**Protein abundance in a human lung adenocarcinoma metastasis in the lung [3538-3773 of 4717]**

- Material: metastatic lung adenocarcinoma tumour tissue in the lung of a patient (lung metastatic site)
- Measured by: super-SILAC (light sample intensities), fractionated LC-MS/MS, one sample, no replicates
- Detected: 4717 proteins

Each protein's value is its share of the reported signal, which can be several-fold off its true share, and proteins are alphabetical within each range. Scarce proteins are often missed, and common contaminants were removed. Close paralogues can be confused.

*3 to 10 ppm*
- AAMP
- ABCC3
- ABHD16A
- ABLIM1
- ACSF3
- ACSL5
- ADPGK
- AIF1
- AKAP8L
- AKT1S1
- ANAPC7
- ANKRD13A
- APOOL
- ARHGAP29
- ARID4B
- ARMCX3
- ASCC1
- ATG5
- ATPAF2
- B4GALT1
- BCL2L1
- BLOC1S1
- BLOC1S2
- BMS1
- BPHL
- BRAT1
- BYSL
- CADM4
- CC2D1B
- CCDC93
- CD68
- CDC123
- CDK16
- CDS2
- CFI
- CHCHD4
- CHMP1B
- CHMP7
- CNNM4
- COASY
- COG1
- COIL
- COMMD10
- COMMD4
- COPS7A
- COX17
- CRLF3
- CST3
- CTH
- CTSG
- DECR2
- DENND4C
- DLGAP5
- DPH5
- DRAP1
- DUS1L
- ECT2
- EIF4G3
- ELMO2
- ELP2
- ENG
- ETNK1
- EXD2
- FAM120C
- FBLN5
- FBXL20/FBXL2
- FUT8
- GABARAPL2
- GADD45GIP1
- GCC2
- GLA
- GNG2
- GOSR1
- GPAA1
- GPC1
- GRHL2
- GRWD1
- GSDME
- GTF2F1
- GTF3C5
- HDAC3
- HIF1AN
- HK3
- HLTF
- HOOK3
- HSD17B8
- HTRA1
- INTS9
- ISCA2
- ISG20
- KIF2C
- LAMB3
- LCLAT1
- LGALS8
- LPA
- LYAR
- MAFK/MAFG
- MAP3K7
- MAPK9
- MAX
- MCRIP1
- MEMO1
- MFGE8
- MMP2
- MMS19
- MRPL20
- MRPL24
- MRPS26
- MRPS30
- MRPS34
- MST1R
- NAPRT
- NBEAL2
- NCAPG
- NCBP3
- NDUFA11
- NDUFAF4
- NELFB
- NOC4L
- NOL10
- NPM3
- NSA2
- OAS2
- OTUD4
- P3H4
- PALS2
- PARD3
- PATJ
- PBK
- PBRM1
- PDCD11
- PEG10
- PEX5
- PFDN4
- PHACTR4
- PHC2
- PHKB
- PHKG2
- PIK3R4
- PKN1
- PLEK
- POGZ
- POLR1G
- POLR2C
- PPIL4
- PPM1B
- PPP1R18
- PPP1R2
- PPP1R3D
- PRORP
- PRUNE1
- PUDP
- RABL6
- RAD18
- RALGAPB
- RASA1
- RBBP5
- RBM10
- RIMOC1
- RP2
- RPRD1A
- RRAS2
- RSBN1
- RTF2
- RTKN
- RWDD4
- SCAF1
- SCAF4
- SCFD2
- SH3BGRL2
- SH3BP1
- SH3BP4
- SH3KBP1
- SLC16A1
- SLC27A4
- SLC30A5
- SLC4A7
- SLMAP
- SMAD2
- SMAP2
- SMARCA1
- SMARCA2
- SMARCC1
- SPECC1
- ST6GAL1
- STAG2
- STK4
- STX5
- SUMF1
- SVIP
- TAB1
- TAOK1
- TBC1D23
- TEP1
- TIMM10B
- TJP3
- TMBIM6
- TMEM126A
- TMEM237
- TMPPE
- TMX3
- TP53RK
- TRIM56
- TRMT1L
- TRMT5
- TRPS1
- TSR1
- TTC9
- TTC9C
- TUBGCP3
- UACA
- UBA7
- UBE4B
- UBR1
- UBR5
- UNC119B
- USP25
- VPS26C
- VPS53
- VWA1
- VWA8
- WAPL
- WASHC3
- WBP2
- XP_005248896
- XP_005253632
- XP_005254180
- XP_005255327
- XP_005261537
- XP_006715855
- XP_006725814
- YIF1A
- YIPF4
- ZMYND8
- ZNF148
- ZNRF2